Uncharacterized protein (LOC100794702), Glycine max

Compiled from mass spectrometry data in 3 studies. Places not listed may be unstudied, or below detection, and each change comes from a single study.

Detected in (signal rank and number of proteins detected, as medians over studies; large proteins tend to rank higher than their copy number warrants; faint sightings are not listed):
- root	rank 1200 of 5500 (1 study)
- radicle	rank 1300 of 3100 (1 study)
- leaf	rank 2900 of 7200 (1 study)